TFPI (Tissue factor pathway inhibitor) in Macaca mulatta [Q28864]

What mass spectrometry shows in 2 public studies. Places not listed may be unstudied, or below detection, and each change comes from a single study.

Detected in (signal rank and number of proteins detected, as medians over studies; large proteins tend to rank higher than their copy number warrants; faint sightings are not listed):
• lung [#2500 of 6200 (1 study)]

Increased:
• gestation day 110 vs day 85, in albumin-depleted amniotic fluid from pregnant rhesus macaques: 1.5× (n=7)
• gestation day 135 vs day 85, in albumin-depleted amniotic fluid from pregnant rhesus macaques: 2× (n=7)